## ZEAMMB73_Zm00001d018412 – 50S ribosomal protein L9, chloroplastic, Zea mays [A0A1D6HNM4]

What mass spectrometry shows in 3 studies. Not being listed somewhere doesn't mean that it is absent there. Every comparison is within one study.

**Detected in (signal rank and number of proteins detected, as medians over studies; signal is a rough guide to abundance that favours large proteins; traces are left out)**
leaf (Zea mays with Bipolaris maydis) | rank 200 of 680 (1 study)
leaf | rank 620 of 1700 (1 study)

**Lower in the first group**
water stress vs well-watered — leaves of drought-sensitive popcorn inbred line L61 (Zea mays var. everta) — 3.9x (n=3)
drought (10 days) vs well-watered, in inbred B73 — RuBisCO-depleted leaf extracts of maize inbred B73 — 2.5x (n=3)